Ephb4 (receptor protein-tyrosine kinase), Rattus norvegicus

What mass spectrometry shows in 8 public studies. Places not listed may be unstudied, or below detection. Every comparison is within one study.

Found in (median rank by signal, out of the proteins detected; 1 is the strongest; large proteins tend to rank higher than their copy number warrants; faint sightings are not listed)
- urine | no. 680 of 1900 (1 study)
- heart | no. 3100 of 6500 (2 studies, 2600 to 3600)
- bone marrow mesenchymal stromal cells | no. 3600 of 7300 (1 study)
- submandibular gland | no. 3000 of 4700 (1 study)
- glomerulus | no. 3800 of 6200 (1 study)
- kidney | no. 4300 of 7600 (2 studies, 3400 to 5200)
- heart primordium | no. 4700 of 7200 (1 study)
- primitive heart tube | no. 4800 of 7100 (1 study)

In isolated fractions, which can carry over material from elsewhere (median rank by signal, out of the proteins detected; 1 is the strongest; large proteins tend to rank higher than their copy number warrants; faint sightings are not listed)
- L6 myoblasts, membranes | no. 1300 of 6200 (1 study)

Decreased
- membrane-enriched fraction of rat L6 myoblast cell line differentiated into myotubes; 1 day of differentiation vs undifferentiated myoblasts: 1.6× (n=3)
- membrane-enriched fraction of rat L6 myoblast cell line differentiated into myotubes; 3 days of differentiation vs undifferentiated myoblasts: 2.3× (n=3)
- membrane-enriched fraction of rat L6 myoblast cell line differentiated into myotubes; 7-day myotubes vs undifferentiated myoblasts: 2.3× (n=3)